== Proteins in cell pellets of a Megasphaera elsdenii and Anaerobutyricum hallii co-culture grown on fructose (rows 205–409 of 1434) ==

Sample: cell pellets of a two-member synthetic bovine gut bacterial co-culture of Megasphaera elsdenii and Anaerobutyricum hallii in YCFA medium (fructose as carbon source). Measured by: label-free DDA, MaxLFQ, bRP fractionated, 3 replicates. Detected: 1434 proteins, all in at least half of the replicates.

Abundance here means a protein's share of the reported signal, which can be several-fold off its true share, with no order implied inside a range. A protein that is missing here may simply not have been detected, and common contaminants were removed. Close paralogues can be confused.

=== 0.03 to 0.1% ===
- AVO73481.1, flavodoxin family protein
- AVO73482.1, serine dehydratase subunit alpha family protein
- AVO73486.1, hypothetical protein C6362_00120
- AVO73520.1, nucleotide exchange factor GrpE
- AVO73585.1, ribonuclease R
- AVO73602.1, type III-A CRISPR-associated RAMP protein Csm3
- AVO73621.1, alpha-hydroxy-acid oxidizing enzyme
- AVO73686.1, amino acid permease
- AVO73723.1, kinase/pyrophosphorylase
- AVO73737.1, redox-regulated ATPase YchF
- AVO73758.1, oxaloacetate decarboxylase
- AVO73764.1, 3-oxoacyl-[acyl-carrier-protein] reductase
- AVO73765.1, [acyl-carrier-protein] S-malonyltransferase
- AVO73778.1, 3-deoxy-8-phosphooctulonate synthase
- AVO73786.1, 3-hydroxyacyl-[acyl-carrier-protein] dehydratase FabZ
- AVO73804.1, hypothetical protein C6362_01915
- AVO73812.1, energy-coupling factor transporter ATPase
- AVO73822.1, transcription elongation factor GreA
- AVO73824.1, type III pantothenate kinase
- AVO73852.1, polyamine aminopropyltransferase
- AVO73883.1, UDP-glucose 4-epimerase GalE
- AVO73887.1, amino acid ABC transporter substrate-binding protein
- AVO73950.1, bifunctional UDP-N-acetylglucosamine diphosphorylase/glucosamine-1-phosphate N-acetyltransferase GlmU
- AVO73962.1, 3-phosphoshikimate 1-carboxyvinyltransferase
- AVO73964.1, prephenate dehydrogenase/arogenate dehydrogenase family protein
- AVO73971.1, L-serine ammonia-lyase, iron-sulfur-dependent, subunit beta
- AVO74004.1, thiamine phosphate synthase
- AVO74007.1, lactate utilization protein
- AVO74011.1, PTS glucose transporter subunit IIA
- AVO74014.1, glycerol dehydrogenase
- AVO74049.1, hypothetical protein C6362_03290
- AVO74056.1, protein-N(pi)-phosphohistidine--sugar phosphotransferase
- AVO74058.1, hexokinase
- AVO74069.1, pyridoxamine kinase
- AVO74077.1, 50S ribosomal protein L11
- AVO74078.1, transcription termination/antitermination protein NusG
- AVO74087.1, DNA gyrase subunit A
- AVO74091.1, aminopeptidase
- AVO74114.1, hydrogenase expression/formation protein HypE
- AVO74131.1, ferritin
- AVO74154.1, hydratase
- AVO74156.1, NAD-dependent isocitrate dehydrogenase
- AVO74167.1, 50S ribosomal protein L34
- AVO74178.1, 1-phosphofructokinase
- AVO74179.1, PTS fructose transporter subunit IIC
- AVO74182.1, basic amino acid ABC transporter substrate-binding protein
- AVO74232.1, 30S ribosomal protein S6
- AVO74233.1, single-stranded DNA-binding protein
- AVO74234.1, 30S ribosomal protein S18
- AVO74238.1, D-cysteine desulfhydrase family protein
- AVO74244.1, glutaredoxin
- AVO74248.1, branched-chain amino acid aminotransferase
- AVO74251.1, hypothetical protein C6362_04445
- AVO74291.1, peptidylprolyl isomerase
- AVO74298.1, cysteine synthase A
- AVO74311.1, FAD-binding oxidoreductase
- AVO74321.1, LarC family nickel insertion protein
- AVO74338.1, adenylosuccinate lyase
- AVO74352.1, NYN domain-containing protein
- AVO74367.1, FAD-binding oxidoreductase
- AVO74368.1, hypothetical protein C6362_05135
- AVO74380.1, hypothetical protein C6362_05210
- AVO74384.1, 50S ribosomal protein L9
- AVO74403.1, iron hydrogenase
- AVO74409.1, fructose-bisphosphatase class III
- AVO74411.1, tyrosine--tRNA ligase
- AVO74415.1, 30S ribosomal protein S12
- AVO74432.1, 50S ribosomal protein L14
- AVO74434.1, 50S ribosomal protein L5
- AVO74435.1, 30S ribosomal protein S14
- AVO74437.1, 50S ribosomal protein L6
- AVO74438.1, 50S ribosomal protein L18
- AVO74441.1, 50S ribosomal protein L15
- AVO74457.1, polysaccharide export protein
- AVO74466.1, nucleotide sugar dehydrogenase
- AVO74485.1, orotate phosphoribosyltransferase
- AVO74488.1, aspartate carbamoyltransferase catalytic subunit
- AVO74489.1, dihydroorotase
- AVO74490.1, carbamoyl-phosphate synthase small subunit
- AVO74509.1, 2,3-bisphosphoglycerate-independent phosphoglycerate mutase
- AVO74517.1, PTS mannitol transporter subunit IICBA
- AVO74522.1, Rrf2 family transcriptional regulator
- AVO74526.1, phosphoglucosamine mutase
- AVO74527.1, glutamine--fructose-6-phosphate transaminase (isomerizing)
- AVO74533.1, 4Fe-4S dicluster domain-containing protein
- AVO74537.1, dihydroxyacetone kinase subunit DhaK
- AVO74545.1, serine--tRNA ligase
- AVO74561.1, UDP-3-O-(3-hydroxymyristoyl)glucosamine N-acyltransferase
- AVO74583.1, ribosome biogenesis GTPase Der
- AVO74586.1, pantetheine-phosphate adenylyltransferase
- AVO74599.1, redox-sensing transcriptional repressor Rex
- AVO74629.1, MogA/MoaB family molybdenum cofactor biosynthesis protein
- AVO74648.1, 4-hydroxy-tetrahydrodipicolinate reductase
- AVO74649.1, aspartate-semialdehyde dehydrogenase
- AVO74661.1, 50S ribosomal protein L35
- AVO74664.1, pyridoxal phosphate-dependent aminotransferase
- AVO74668.1, phosphoribosylaminoimidazolecarboxamide formyltransferase
- AVO74678.1, YebC/PmpR family DNA-binding transcriptional regulator
- AVO74691.1, acetyl-CoA carboxylase biotin carboxyl carrier protein subunit
- AVO74773.1, purine-nucleoside phosphorylase
- AVO74780.1, peptidase M16
- AVO74788.1, undecaprenyldiphospho-muramoylpentapeptide beta-N-acetylglucosaminyltransferase
- AVO74795.1, ADP-glyceromanno-heptose 6-epimerase
- AVO74799.1, hypothetical protein C6362_07570
- AVO74802.1, acyl-CoA dehydrogenase
- AVO74803.1, phenylalanine--tRNA ligase subunit alpha
- AVO74808.1, endopeptidase La
- AVO74831.1, UPF0365 family protein
- AVO74837.1, S-layer homology domain-containing protein
- AVO74868.1, preprotein translocase subunit YajC
- AVO74910.1, ribose 5-phosphate isomerase B
- AVO74966.1, leucine--tRNA ligase
- AVO74976.1, signal recognition particle-docking protein FtsY
- AVO74981.1, efflux RND transporter periplasmic adaptor subunit
- AVO75000.1, aspartate kinase
- AVO75015.1, preprotein translocase subunit SecA
- AVO75030.1, ribosome silencing factor
- AVO75039.1, molecular chaperone HtpG
- AVO75047.1, LysR family transcriptional regulator
- AVO75057.1, histidine--tRNA ligase
- AVO75094.1, ATP-dependent chaperone ClpB
- AVO75099.1, type I-C CRISPR-associated protein Cas7/Csd2
- AVO75117.1, glycogen/starch/alpha-glucan phosphorylase
- AVO75183.1, ACT domain-containing protein
- AVO75186.1, UDP-N-acetylglucosamine 2-epimerase (non-hydrolyzing)
- AVO75192.1, ATP synthase F1 subunit delta
- AVO75196.1, F0F1 ATP synthase subunit epsilon
- AVO75197.1, glycine--tRNA ligase subunit alpha
- AVO75198.1, glycine--tRNA ligase subunit beta
- AVO75200.1, 50S ribosomal protein L19
- AVO75218.1, 6-phosphofructokinase
- AVO75220.1, amino acid ABC transporter ATP-binding protein
- AVO75265.1, FAA hydrolase family protein
- AVO75284.1, UMP kinase
- AVO75292.1, proline--tRNA ligase
- AVO75299.1, hypothetical protein C6362_10285
- AVO75303.1, hypothetical protein C6362_10305
- AVO75304.1, F420-0:Gamma-glutamyl ligase
- AVO75331.1, ribulose-phosphate 3-epimerase
- AVO75348.1, adenosylhomocysteinase
- AVO75373.1, anaerobic sulfite reductase subunit AsrA
- AVO75374.1, anaerobic sulfite reductase subunit B
- AVO75375.1, sulfite reductase subunit C
- AVO75437.1, IMP cyclohydrolase
- AVO75440.1, amidophosphoribosyltransferase
- AVO75441.1, 5-(carboxyamino)imidazole ribonucleotide mutase
- AVO75467.1, phosphomethylpyrimidine synthase ThiC
- AVO75469.1, phosphoribosylaminoimidazolesuccinocarboxamide synthase
- AVO75479.1, threonine synthase
- AVO75485.1, glutamine--tRNA ligase/YqeY domain fusion protein
- AVO75487.1, Asp-tRNA(Asn)/Glu-tRNA(Gln) amidotransferase subunit GatB
- AVO75488.1, Asp-tRNA(Asn)/Glu-tRNA(Gln) amidotransferase subunit GatA
- AVO75531.1, ATP-dependent protease subunit HslV
- AVO75538.1, ATP-dependent helicase
- CCC72502.1, P-protein
- CCC72580.1, serine transporter
- CS2D02G322900.1
- CS3B02G186000.1.cds1
- CS3B02G186100.1
- SHI04622.1, pyruvate-ferredoxin/flavodoxin oxidoreductase from Butyrivibrio fibrisolvens
- WP_005343669.1, 50S ribosomal protein L21
- WP_005344638.1, 50S ribosomal protein L13
- WP_005344954.1, 30S ribosomal protein S7 from Anaerobutyricum hallii
- WP_005345699.1, 50S ribosomal protein L11
- WP_005347514.1, 30S ribosomal protein S10
- WP_005347554.1, 50S ribosomal protein L30
- WP_005347555.1, 50S ribosomal protein L15
- WP_005350607.1, phosphoglycerate kinase
- WP_014015667.1, NAD(P)-dependent oxidoreductase
- WP_014015817.1, ABC transporter substrate-binding protein
- WP_014015863.1, class II fructose-bisphosphatase
- WP_014016167.1, alpha/beta fold hydrolase
- WP_014016428.1, aminotransferase class I/II-fold pyridoxal phosphate-dependent enzyme
- WP_014017050.1, multidrug efflux RND transporter permease subunit
- WP_014017159.1, aminotransferase class I/II-fold pyridoxal phosphate-dependent enzyme
- WP_021906453.1, acyl-CoA dehydrogenase
- WP_021907074.1, BMC domain-containing protein from Anaerobutyricum hallii
- WP_021907117.1, 30S ribosomal protein S15
- WP_021907125.1, hypothetical protein
- WP_021907751.1, hypothetical protein
- WP_021907829.1, 50S ribosomal protein L2 from Anaerobutyricum hallii
- WP_021907933.1, 30S ribosomal protein S2
- WP_021908065.1, 30S ribosomal protein S13
- WP_021908291.1, 50S ribosomal protein L19
- WP_096238871.1, phosphoenolpyruvate carboxykinase (ATP)
- WP_096238934.1, cytidylate kinase-like family protein from Anaerobutyricum hallii
- WP_096239055.1, 6-phosphofructokinase from Anaerobutyricum hallii
- WP_096239083.1, class II fructose-1,6-bisphosphate aldolase from Anaerobutyricum hallii
- WP_096239089.1, ABC transporter ATP-binding protein from Anaerobutyricum hallii
- WP_096239530.1, PTS mannose transporter subunit IIAB from Anaerobutyricum hallii
- WP_096239574.1, bifunctional 4-hydroxy-3-methylbut-2-enyl diphosphate reductase/30S ribosomal protein S1 from Anaerobutyricum hallii
- WP_096239601.1, dihydroxyacetone kinase subunit DhaK from Anaerobutyricum hallii
- WP_096239902.1, elongation factor Ts
- WP_096240195.1, pyruvate, phosphate dikinase
- WP_096240408.1, molecular chaperone DnaK
- WP_096240551.1, chaperonin GroEL from Anaerobutyricum hallii
- WP_096241089.1, 50S ribosomal protein L7/L12
- WP_096241115.1, DNA-directed RNA polymerase subunit alpha from Anaerobutyricum hallii
- WP_096241125.1, 50S ribosomal protein L6 from Anaerobutyricum hallii
- WP_096241126.1, 30S ribosomal protein S8 from Anaerobutyricum hallii
- WP_096241127.1, 50S ribosomal protein L23
- WP_096241128.1, 50S ribosomal protein L3
- WP_096241212.1, elongation factor G
- WP_096241215.1, transketolase family protein from Anaerobutyricum hallii
- WP_096241283.1, phosphate acetyltransferase from Anaerobutyricum hallii